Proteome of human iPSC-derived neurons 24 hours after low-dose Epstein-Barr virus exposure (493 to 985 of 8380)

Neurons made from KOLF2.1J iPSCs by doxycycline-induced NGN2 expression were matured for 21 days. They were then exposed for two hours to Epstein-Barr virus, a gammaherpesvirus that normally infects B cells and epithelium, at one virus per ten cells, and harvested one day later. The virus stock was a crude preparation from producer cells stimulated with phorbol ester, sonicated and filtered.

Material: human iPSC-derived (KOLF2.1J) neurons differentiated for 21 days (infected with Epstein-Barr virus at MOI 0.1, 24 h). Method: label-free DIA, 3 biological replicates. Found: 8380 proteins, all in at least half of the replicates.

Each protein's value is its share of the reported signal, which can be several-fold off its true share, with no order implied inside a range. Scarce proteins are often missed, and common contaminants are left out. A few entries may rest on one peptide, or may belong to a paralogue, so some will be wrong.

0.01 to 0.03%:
gene	description
AARS1	Alanine--tRNA ligase, cytoplasmic
AASDHPPT	L-aminoadipate-semialdehyde dehydrogenase-phosphopantetheinyl transferase
ABHD10	Palmitoyl-protein thioesterase ABHD10, mitochondrial
ACADM	Medium-chain specific acyl-CoA dehydrogenase, mitochondrial
ACP1	Low molecular weight phosphotyrosine protein phosphatase
ACSL4	Long-chain-fatty-acid--CoA ligase 4
ACTN4	Alpha-actinin-4
ACTR1B	Beta-centractin
ADISSP	Adipose-secreted signaling protein
AGPAT1	1-acyl-sn-glycerol-3-phosphate acyltransferase alpha
AHSA1	Activator of 90 kDa heat shock protein ATPase homolog 1
AIMP2	Aminoacyl tRNA synthase complex-interacting multifunctional protein 2
AKR1E2	1,5-anhydro-D-fructose reductase
ALDOC	Fructose-bisphosphate aldolase C
ALYREF	THO complex subunit 4
ANP32A/ANP32CP	Acidic leucine-rich nuclear phosphoprotein 32 family member A
ANXA5	Annexin A5
AP1M1	AP-1 complex subunit mu-1
APEH	Acylamino-acid-releasing enzyme
APMAP	Adipocyte plasma membrane-associated protein
APRT	Adenine phosphoribosyltransferase
ARCN1	Coatomer subunit delta
ARF6	ADP-ribosylation factor 6
ARFGEF1	Brefeldin A-inhibited guanine nucleotide-exchange protein 1
ARL8B	ADP-ribosylation factor-like protein 8B
ASMTL	Probable bifunctional dTTP/UTP pyrophosphatase/methyltransferase protein
ATAT1	Alpha-tubulin N-acetyltransferase 1
ATIC	Bifunctional purine biosynthesis protein ATIC
ATP1B3	Sodium/potassium-transporting ATPase subunit beta-3
ATP2A2	Sarcoplasmic/endoplasmic reticulum calcium ATPase 2
ATP2B1/ATP2B4	Plasma membrane calcium-transporting ATPase 1
ATP5ME	ATP synthase F(0) complex subunit e, mitochondrial
ATP6AP1	V-type proton ATPase subunit S1
ATP6V1C1	V-type proton ATPase subunit C 1
ATP6V1H	V-type proton ATPase subunit H
ATP8A1	Phospholipid-transporting ATPase IA
ATXN10	Ataxin-10
BASP1	Brain acid soluble protein 1
BCAM	Basal cell adhesion molecule
BCAT1	Branched-chain-amino-acid aminotransferase, cytosolic
BLVRA	Biliverdin reductase A
BZW2	eIF5-mimic protein 1
CAB39L/CAB39	Calcium-binding protein 39-like
CACYBP	Calcyclin-binding protein
CADM3	Cell adhesion molecule 3
CADPS	Calcium-dependent secretion activator 1
CAMK2B	Calcium/calmodulin-dependent protein kinase type II subunit beta
CAMK2G	Calcium/calmodulin-dependent protein kinase type II subunit gamma
CAP2	Adenylyl cyclase-associated protein 2
CASK	Peripheral plasma membrane protein CASK
CASP3	Caspase-3
CASP6	Caspase-6
CAT	Catalase
CBFB	Core-binding factor subunit beta
CBX5	Chromobox protein homolog 5
CCAR2	Cell cycle and apoptosis regulator protein 2
CD200	OX-2 membrane glycoprotein
CDK5	Cyclin-dependent kinase 5
CENPV	Centromere protein V
CEP170	Centrosomal protein of 170 kDa
CFL2	Cofilin-2
CKAP4	Cytoskeleton-associated protein 4
CKAP5	Cytoskeleton-associated protein 5
CLASP1	CLIP-associating protein 1
CLASP2	CLIP-associating protein 2
CLIC4	Chloride intracellular channel protein 4
CMAS	N-acylneuraminate cytidylyltransferase
CNN3	Calponin-3
CNP	2',3'-cyclic-nucleotide 3'-phosphodiesterase
CNRIP1	CB1 cannabinoid receptor-interacting protein 1
CNTFR	Ciliary neurotrophic factor receptor subunit alpha
COPB1	Coatomer subunit beta
COPB2	Coatomer subunit beta'
COPS3	COP9 signalosome complex subunit 3
COPS4	COP9 signalosome complex subunit 4
COPZ1	Coatomer subunit zeta-1
CORO1B	Coronin-1B
CORO2B	Coronin-2B
CORO7	Coronin-7
COX4I1	Cytochrome c oxidase subunit 4 isoform 1, mitochondrial
COX5B	Cytochrome c oxidase subunit 5B, mitochondrial
COX6C	Cytochrome c oxidase subunit 6C
CPE	Carboxypeptidase E
CPNE1	Copine-1
CPNE3	Copine-3
CRABP2	Cellular retinoic acid-binding protein 2
CRIP2	Cysteine-rich protein 2
CRTAC1	Cartilage acidic protein 1
CSDE1	Cold shock domain-containing protein E1
CSE1L	Exportin-2
CSK	Tyrosine-protein kinase CSK
CSNK2A3/CSNK2A1	Casein kinase II subunit alpha 3
CSTB	Cystatin-B
CTNNA2/CTNNA1	Catenin alpha-2
CTNNB1	Catenin beta-1
CTNND1	Catenin delta-1
CTNND2	Catenin delta-2
CTPS1/CTPS2	CTP synthase 1
CTTN	Src substrate cortactin
CYFIP2	Cytoplasmic FMR1-interacting protein 2
CYP51A1	Lanosterol 14-alpha demethylase
DARS1	Aspartate--tRNA ligase, cytoplasmic
DBNL	Drebrin-like protein
DCTN1	Dynactin subunit 1
DDAH2	Putative hydrolase DDAH2
DDB1	DNA damage-binding protein 1
DDX1	ATP-dependent RNA helicase DDX1
DDX3X/DDX3Y	ATP-dependent RNA helicase DDX3X
DDX6	Probable ATP-dependent RNA helicase DDX6
DENR	Density-regulated protein
DHCR24	Delta(24)-sterol reductase
DHCR7	7-dehydrocholesterol reductase
DHX15	ATP-dependent RNA helicase DHX15
DLD	Dihydrolipoyl dehydrogenase, mitochondrial
DNAJA1	DnaJ homolog subfamily A member 1
DNAJA2	DnaJ homolog subfamily A member 2
DPP3	Dipeptidyl peptidase 3
DTD1	D-aminoacyl-tRNA deacylase 1
DYNC1I2	Cytoplasmic dynein 1 intermediate chain 2
DYNC1LI2	Cytoplasmic dynein 1 light intermediate chain 2
DYNLL1/DYNLL2	Dynein light chain 1, cytoplasmic
DYNLRB1	Dynein light chain roadblock-type 1
EBP	3-beta-hydroxysteroid-Delta(8),Delta(7)-isomerase
ECH1	Delta(3,5)-Delta(2,4)-dienoyl-CoA isomerase, mitochondrial
ECHS1	Enoyl-CoA hydratase, mitochondrial
EHD3/EHD1	EH domain-containing protein 3
EIF2S1	Eukaryotic translation initiation factor 2 subunit 1
EIF2S3/EIF2S3B	Eukaryotic translation initiation factor 2 subunit 3
EIF3A	Eukaryotic translation initiation factor 3 subunit A
EIF3B	Eukaryotic translation initiation factor 3 subunit B
EIF3CL/EIF3C	Eukaryotic translation initiation factor 3 subunit C-like protein
EIF4A3	Eukaryotic initiation factor 4A-III
EIF4B	Eukaryotic translation initiation factor 4B
EIF4E	Eukaryotic translation initiation factor 4E
EIF4G2	Eukaryotic translation initiation factor 4 gamma 2
ELAVL1	ELAV-like protein 1
ELAVL3	ELAV-like protein 3
ELOC	Elongin-C
ENDOD1	Endonuclease domain-containing 1 protein
ENOPH1	Enolase-phosphatase E1
EPB41L3	Band 4.1-like protein 3
EPRS1	Bifunctional glutamate/proline--tRNA ligase
ERP29	Endoplasmic reticulum resident protein 29
ERP44	Endoplasmic reticulum resident protein 44
ETF1	Eukaryotic peptide chain release factor subunit 1
ETFB	Electron transfer flavoprotein subunit beta
FABP3	Fatty acid-binding protein, heart
FARSA	Phenylalanine--tRNA ligase alpha subunit
FARSB	Phenylalanine--tRNA ligase beta subunit
FBLL1	RNA 2'-O-methyltransferase FBLL1
FBXO2	F-box only protein 2
FDFT1	Squalene synthase
FKBP4	Peptidyl-prolyl cis-trans isomerase FKBP4
FN3K	Fructosamine-3-kinase
FSD1	Fibronectin type III and SPRY domain-containing protein 1
FXR1	RNA-binding protein FXR1
FYN/SRC/YES1	Tyrosine-protein kinase Fyn
G6PD	Glucose-6-phosphate 1-dehydrogenase
GAA	Lysosomal alpha-glucosidase
GART	Trifunctional purine biosynthetic protein adenosine-3
GATD3	Glutamine amidotransferase-like class 1 domain-containing protein 3, mitochondrial
GDAP1	Ganglioside-induced differentiation-associated protein 1
GET3	ATPase GET3
GLS	Glutaminase kidney isoform, mitochondrial
GNA13	Guanine nucleotide-binding protein subunit alpha-13
GNAI1	Guanine nucleotide-binding protein G(i) subunit alpha-1
GNAI3	Guanine nucleotide-binding protein G(i) subunit alpha-3
GNAS	Guanine nucleotide-binding protein G(s) subunit alpha isoforms short
GNAZ	Guanine nucleotide-binding protein G(z) subunit alpha
GNG2	Guanine nucleotide-binding protein G(I)/G(S)/G(O) subunit gamma-2
GPHN	Gephyrin
GPS1	COP9 signalosome complex subunit 1
GRHPR	Glyoxylate reductase/hydroxypyruvate reductase
GSK3A/GSK3B	Glycogen synthase kinase-3 alpha
GSR	Glutathione reductase, mitochondrial
GSTM3	Glutathione S-transferase Mu 3
GSTO1	Glutathione S-transferase omega-1
H1-10	Histone H1.10
HADHA	Trifunctional enzyme subunit alpha, mitochondrial
HADHB	Trifunctional enzyme subunit beta, mitochondrial
HARS1/HARS2	Histidine--tRNA ligase, cytoplasmic
HDAC2	Histone deacetylase 2
HDGF	Hepatoma-derived growth factor
HDGFL3	Hepatoma-derived growth factor-related protein 3
HDHD2	Haloacid dehalogenase-like hydrolase domain-containing protein 2
HINT1	Adenosine 5'-monophosphoramidase HINT1
HIP1	Huntingtin-interacting protein 1
HMGB3	High mobility group protein B3
HMGCS1	Hydroxymethylglutaryl-CoA synthase, cytoplasmic
HNRNPAB	Heterogeneous nuclear ribonucleoprotein A/B
HNRNPH2	Heterogeneous nuclear ribonucleoprotein H2
HNRNPLL	Heterogeneous nuclear ribonucleoprotein L-like
HNRNPUL1	Heterogeneous nuclear ribonucleoprotein U-like protein 1
HSD17B12	Very-long-chain 3-oxoacyl-CoA reductase
HSPH1	Heat shock protein 105 kDa
IARS1	Isoleucine--tRNA ligase, cytoplasmic
IGF2BP2	Insulin-like growth factor 2 mRNA-binding protein 2
IGF2BP3	Insulin-like growth factor 2 mRNA-binding protein 3
IMMT	MICOS complex subunit MIC60
IMPDH2	Inosine-5'-monophosphate dehydrogenase 2
INS/INS-IGF2	Insulin
IPO7	Importin-7
ITGB1	Integrin beta-1
KARS1	Lysine--tRNA ligase
KIF2A	Kinesin-like protein KIF2A
KPNA3	Importin subunit alpha-4
KPNA6	Importin subunit alpha-7
LANCL1	Glutathione S-transferase LANCL1
LANCL2	LanC-like protein 2
LARS1	Leucine--tRNA ligase, cytoplasmic
LCMT1	Leucine carboxyl methyltransferase 1
LMAN1	Protein ERGIC-53
LMAN2	Vesicular integral-membrane protein VIP36
LMNB2	Lamin-B2
LPCAT1	Lysophosphatidylcholine acyltransferase 1
LRPPRC	Leucine-rich PPR motif-containing protein, mitochondrial
LRRC47	Leucine-rich repeat-containing protein 47
LRRC59	Leucine-rich repeat-containing protein 59
LRRK1	Leucine-rich repeat serine/threonine-protein kinase 1
LSS	Lanosterol synthase
LUC7L2	Putative RNA-binding protein Luc7-like 2
LYPLA1	Acyl-protein thioesterase 1
LYPLA2	Acyl-protein thioesterase 2
MAGOH/MAGOHB	Protein mago nashi homolog
MAP1A	Microtubule-associated protein 1A
MAP2K2/MAP2K1	Dual specificity mitogen-activated protein kinase kinase 2
MAP2K4	Dual specificity mitogen-activated protein kinase kinase 4
MAP2K6	Dual specificity mitogen-activated protein kinase kinase 6
MAPK1	Mitogen-activated protein kinase 1
MAPK8	Mitogen-activated protein kinase 8
MARK2	Serine/threonine-protein kinase MARK2
MCTS1	Malignant T-cell-amplified sequence 1
ME2	NAD-dependent malic enzyme, mitochondrial
MINK1/MAP4K4/TNIK	Misshapen-like kinase 1
MPDU1	Mannose-P-dolichol utilization defect 1 protein
MTDH	Protein LYRIC
MTHFD1	C-1-tetrahydrofolate synthase, cytoplasmic
MVD	Diphosphomevalonate decarboxylase
MYADM	Myeloid-associated differentiation marker
MYH9	Myosin-9
MYO18A	Unconventional myosin-XVIIIa
MYO1B	Unconventional myosin-Ib
NACA	Nascent polypeptide-associated complex subunit alpha, muscle-specific form
NAGK	N-acetyl-D-glucosamine kinase
NAP1L1	Nucleosome assembly protein 1-like 1
NAP1L4	Nucleosome assembly protein 1-like 4
NAPA	Alpha-soluble NSF attachment protein
NARS1	Asparagine--tRNA ligase, cytoplasmic
NCAM2	Neural cell adhesion molecule 2
NCDN	Neurochondrin
NCKAP1	Nck-associated protein 1
NDUFA13	NADH dehydrogenase [ubiquinone] 1 alpha subcomplex subunit 13
NDUFA4	Cytochrome c oxidase subunit NDUFA4
NDUFA9	NADH dehydrogenase [ubiquinone] 1 alpha subcomplex subunit 9, mitochondrial
NDUFB10	NADH dehydrogenase [ubiquinone] 1 beta subcomplex subunit 10
NDUFS1	NADH-ubiquinone oxidoreductase 75 kDa subunit, mitochondrial
NDUFS2	NADH dehydrogenase [ubiquinone] iron-sulfur protein 2, mitochondrial
NDUFS3	NADH dehydrogenase [ubiquinone] iron-sulfur protein 3, mitochondrial
NDUFS4	NADH dehydrogenase [ubiquinone] iron-sulfur protein 4, mitochondrial
NDUFS7	NADH dehydrogenase [ubiquinone] iron-sulfur protein 7, mitochondrial
NECAP1	Adaptin ear-binding coat-associated protein 1
NEDD4L	E3 ubiquitin-protein ligase NEDD4-like
NEGR1	Neuronal growth regulator 1
NES	Nestin
NFASC	Neurofascin
NME1	Nucleoside diphosphate kinase A
NMT1	Glycylpeptide N-tetradecanoyltransferase 1
NNT	NAD(P) transhydrogenase, mitochondrial
NOP58	Nucleolar protein 58
NOVA1	RNA-binding protein Nova-1
NPTN	Neuroplastin
NRAS/HRAS	GTPase NRas
NUDC	Nuclear migration protein nudC
NUDT21	Cleavage and polyadenylation specificity factor subunit 5
NUDT3	Diphosphoinositol polyphosphate phosphohydrolase 1
NUTF2	Nuclear transport factor 2
OCIAD2	OCIA domain-containing protein 2
OGA	Protein O-GlcNAcase
OGDH	2-oxoglutarate dehydrogenase complex component E1
OPA1	Dynamin-like GTPase OPA1, mitochondrial
OSBPL8	Oxysterol-binding protein-related protein 8
OXSR1	Serine/threonine-protein kinase OSR1
P4HB	Protein disulfide-isomerase
PA2G4	Proliferation-associated protein 2G4
PABPC4	Polyadenylate-binding protein 4
PABPN1/PABPN1L	Polyadenylate-binding protein 2
PAICS	Bifunctional phosphoribosylaminoimidazole carboxylase/phosphoribosylaminoimidazole succinocarboxamide synthetase
PAK1	Serine/threonine-protein kinase PAK 1
PAK2	Serine/threonine-protein kinase PAK 2
PARP1	Poly [ADP-ribose] polymerase 1
PCBP3	Poly(rC)-binding protein 3
PCMT1	Protein-L-isoaspartate(D-aspartate) O-methyltransferase
PCYOX1	Prenylcysteine oxidase 1
PDAP1	28 kDa heat- and acid-stable phosphoprotein
PDHB	Pyruvate dehydrogenase E1 component subunit beta, mitochondrial
PDIA4	Protein disulfide-isomerase A4
PEPD	Xaa-Pro dipeptidase
PFKL	ATP-dependent 6-phosphofructokinase, liver type
PFKP	ATP-dependent 6-phosphofructokinase, platelet type
PGLS	6-phosphogluconolactonase
PHYHIPL	Phytanoyl-CoA hydroxylase-interacting protein-like
PIN1	Peptidyl-prolyl cis-trans isomerase NIMA-interacting 1
PIP4K2B	Phosphatidylinositol 5-phosphate 4-kinase type-2 beta
PITHD1	PITH domain-containing protein 1
PLCG1	1-phosphatidylinositol 4,5-bisphosphate phosphodiesterase gamma-1
PLCXD3	PI-PLC X domain-containing protein 3
PLPPR1	Phospholipid phosphatase-related protein type 1
PLPPR3	Phospholipid phosphatase-related protein type 3
PLXNA4	Plexin-A4
POR	NADPH--cytochrome P450 reductase
PPA2	Inorganic pyrophosphatase 2, mitochondrial
PPIL1	Peptidyl-prolyl cis-trans isomerase-like 1
PPME1	Protein phosphatase methylesterase 1
PPP1CB	Serine/threonine-protein phosphatase PP1-beta catalytic subunit
PPP1R7	Protein phosphatase 1 regulatory subunit 7
PPP2R2A	Serine/threonine-protein phosphatase 2A 55 kDa regulatory subunit B alpha isoform
PPP2R5D	Serine/threonine-protein phosphatase 2A 56 kDa regulatory subunit delta isoform
PPP3CA	Protein phosphatase 3 catalytic subunit alpha
PPP3CB/PPP3CA/PPP3CC	Serine/threonine-protein phosphatase 2B catalytic subunit beta isoform
PRAF2	PRA1 family protein 2
PREP	Prolyl endopeptidase
PRKACG	cAMP-dependent protein kinase catalytic subunit gamma
PRKAR2A	cAMP-dependent protein kinase type II-alpha regulatory subunit
PRKDC	DNA-dependent protein kinase catalytic subunit
PRKG1	cGMP-dependent protein kinase 1
PRKRA	Interferon-inducible double-stranded RNA-dependent protein kinase activator A
PRMT5	Protein arginine N-methyltransferase 5
PRPF19	Pre-mRNA-processing factor 19
PRPS1L1/PRPS2/PRPS1	Ribose-phosphate pyrophosphokinase 3
PSAP	Prosaposin
PSAT1	Phosphoserine aminotransferase
PSMA2	Proteasome subunit alpha type-2
PSMA3	Proteasome subunit alpha type-3
PSMA5	Proteasome subunit alpha type-5
PSMB1	Proteasome subunit beta type-1
PSMB3	Proteasome subunit beta type-3
PSMB4	Proteasome subunit beta type-4
PSMB5	Proteasome subunit beta type-5
PSMB7	Proteasome subunit beta type-7
PSMC2	26S proteasome regulatory subunit 7
PSMC4	26S proteasome regulatory subunit 6B
PSMC6	26S proteasome regulatory subunit 10B
PSMD1	26S proteasome non-ATPase regulatory subunit 1
PSMD11	26S proteasome non-ATPase regulatory subunit 11
PSMD12	26S proteasome non-ATPase regulatory subunit 12
PSMD13	26S proteasome non-ATPase regulatory subunit 13
PSMD14	26S proteasome non-ATPase regulatory subunit 14
PSMD3	26S proteasome non-ATPase regulatory subunit 3
PSMD6	26S proteasome non-ATPase regulatory subunit 6
PSMD7	26S proteasome non-ATPase regulatory subunit 7
PSPC1	Paraspeckle component 1
PTBP2	Polypyrimidine tract-binding protein 2
PTPN1	Tyrosine-protein phosphatase non-receptor type 1
QDPR	Dihydropteridine reductase
RAB18	Ras-related protein Rab-18
RAB2B	Ras-related protein Rab-2B
RAB33B	Ras-related protein Rab-33B
RAB3B	Ras-related protein Rab-3B
RAB6B	Ras-related protein Rab-6B
RAB8A/RAB8B	Ras-related protein Rab-8A
RANBP1	Ran-specific GTPase-activating protein
RAP1GDS1	Rap1 GTPase-GDP dissociation stimulator 1
RAP2C/RAP2B/RAP2A	Ras-related protein Rap-2c
RBM39	RNA-binding protein 39
RBM4B/RBM4	RNA-binding protein 4B
RBM8A	RNA-binding protein 8A
RDH11	Retinol dehydrogenase 11
REEP1	Receptor expression-enhancing protein 1
RNH1	Ribonuclease inhibitor
RNPS1	RNA-binding protein with serine-rich domain 1
RO60	RNA-binding protein RO60
RPL19	Large ribosomal subunit protein eL19
RPL34	Large ribosomal subunit protein eL34
RPL35A	Large ribosomal subunit protein eL33
RPL36	Large ribosomal subunit protein eL36
RPL38	Large ribosomal subunit protein eL38
RPL5	Large ribosomal subunit protein uL18
RPN2	Dolichyl-diphosphooligosaccharide--protein glycosyltransferase subunit 2
RPS17	Small ribosomal subunit protein eS17
RPS19	Small ribosomal subunit protein eS19
RPS20	Small ribosomal subunit protein uS10
RPS21	Small ribosomal subunit protein eS21
RPS27L/RPS27	Ribosomal protein eS27-like
RPS28	Small ribosomal subunit protein eS28
RTCB	RNA-splicing ligase RtcB homolog
RUVBL1	RuvB-like 1
RUVBL2	RuvB-like 2
SAFB	Scaffold attachment factor B1
SAMM50	Sorting and assembly machinery component 50 homolog
SAP18	Histone deacetylase complex subunit SAP18
SAR1A	Small COPII coat GTPase SAR1A
SCCPDH	Saccharopine dehydrogenase-like oxidoreductase
SEC22B	Vesicle-trafficking protein SEC22b
SEC23A	Protein transport protein Sec23A
SEPTIN2	Septin-2
SEPTIN9	Septin-9
SERBP1	SERPINE1 mRNA-binding protein 1
SERPINH1	Serpin H1
SET/SETSIP	Protein SET
SF3B1	Splicing factor 3B subunit 1
SFXN1	Sideroflexin-1
SFXN3	Sideroflexin-3
SH3BGRL	Adapter SH3BGRL
SLC25A1	Tricarboxylate transport protein, mitochondrial
SLC25A12	Electrogenic aspartate/glutamate antiporter SLC25A12, mitochondrial
SLC25A13	Electrogenic aspartate/glutamate antiporter SLC25A13, mitochondrial
SLC25A22	Mitochondrial glutamate carrier 1
SLC25A24	Mitochondrial adenyl nucleotide antiporter SLC25A24
SLC2A1	Solute carrier family 2, facilitated glucose transporter member 1
SLC2A3/SLC2A14	Solute carrier family 2, facilitated glucose transporter member 3
SLC3A2	Amino acid transporter heavy chain SLC3A2
SLC7A5	Large neutral amino acids transporter small subunit 1
SMS	Spermine synthase
SNAP91	Clathrin coat assembly protein AP180
SNCA	Alpha-synuclein
SND1	Staphylococcal nuclease domain-containing protein 1
SNRPA1	U2 small nuclear ribonucleoprotein A'
SNRPB	Small nuclear ribonucleoprotein-associated proteins B and B'
SNRPD1	Small nuclear ribonucleoprotein Sm D1
SNRPG/SNRPGP15	Small nuclear ribonucleoprotein G
SNX12	Sorting nexin-12
SOD1	Superoxide dismutase [Cu-Zn]
SPTAN1	Spectrin alpha chain, non-erythrocytic 1
SRM	Spermidine synthase
SRP9	Signal recognition particle 9 kDa protein
SRSF10	Serine/arginine-rich splicing factor 10
SRSF11	Serine/arginine-rich splicing factor 11
SSB	Lupus La protein
SSBP1	Single-stranded DNA-binding protein, mitochondrial
SSR4	Translocon-associated protein subunit delta
SSRP1	FACT complex subunit SSRP1
STOML2	Stomatin-like protein 2, mitochondrial
STRAP	Serine-threonine kinase receptor-associated protein
STX1B	Syntaxin-1B
SUCLG1	Succinate--CoA ligase [ADP/GDP-forming] subunit alpha, mitochondrial
SUGT1	Protein SGT1 homolog
SURF4	Surfeit locus protein 4
SV2A	Synaptic vesicle glycoprotein 2A
SYN1	Synapsin-1
SYNGR3	Synaptogyrin-3
SYNJ1	Synaptojanin-1
SYT11	Synaptotagmin-11
TALDO1	Transaldolase
TARS3/TARS1	Threonine--tRNA ligase 2, cytoplasmic
TIMM44	Mitochondrial import inner membrane translocase subunit TIM44
TMED10	Transmembrane emp24 domain-containing protein 10
TMED2	Transmembrane emp24 domain-containing protein 2
TMED9	Transmembrane emp24 domain-containing protein 9
TMEFF1	Tomoregulin-1
TMEM167A	Protein kish-A
TMEM30A	Cell cycle control protein 50A
TMEM33	Transmembrane protein 33
TMEM35A	Novel acetylcholine receptor chaperone
TMEM97	Sigma intracellular receptor 2
TMOD2	Tropomodulin-2
TMSB10	Thymosin beta-10
TNPO1	Transportin-1
TOMM22	Mitochondrial import receptor subunit TOM22 homolog
TOMM40	Mitochondrial import receptor subunit TOM40 homolog
TOMM70	Mitochondrial import receptor subunit TOM70
TOP2B	DNA topoisomerase 2-beta
TP53BP1	TP53-binding protein 1
TXN	Thioredoxin
TXNDC17	Thioredoxin domain-containing protein 17
TXNRD1	Thioredoxin reductase 1, cytoplasmic
U2AF1	Splicing factor U2AF 35 kDa subunit
UBE2D3/UBE2D2	Ubiquitin-conjugating enzyme E2 D3
UBE2I	SUMO-conjugating enzyme UBC9
UBE2L3/UBE2L5	Ubiquitin-conjugating enzyme E2 L3
UBE2M	NEDD8-conjugating enzyme Ubc12
UBE2V1	Ubiquitin-conjugating enzyme E2 variant 1
UBFD1	Ubiquitin domain-containing protein UBFD1
UGGT1	UDP-glucose:glycoprotein glucosyltransferase 1
UGP2	UTP--glucose-1-phosphate uridylyltransferase
UQCR10	Cytochrome b-c1 complex subunit 9
UQCRC1	Cytochrome b-c1 complex subunit 1, mitochondrial
UQCRC2	Cytochrome b-c1 complex subunit 2, mitochondrial
UQCRFS1/UQCRFS1P1	Cytochrome b-c1 complex subunit Rieske, mitochondrial
VARS1	Valine--tRNA ligase
VKORC1L1	Vitamin K epoxide reductase complex subunit 1-like protein 1
VPS26A	Vacuolar protein sorting-associated protein 26A
VPS26B	Vacuolar protein sorting-associated protein 26B
VPS29	Vacuolar protein sorting-associated protein 29
VPS4A	Vacuolar protein sorting-associated protein 4A
VTA1	Vacuolar protein sorting-associated protein VTA1 homolog
WARS1	Tryptophan--tRNA ligase, cytoplasmic
WDR47	WD repeat-containing protein 47
WDR77	Methylosome protein WDR77
XPNPEP1	Xaa-Pro aminopeptidase 1
XPO1	Exportin-1
YARS1	Tyrosine--tRNA ligase, cytoplasmic
YKT6	Synaptobrevin homolog YKT6
ZC2HC1A	Zinc finger C2HC domain-containing protein 1A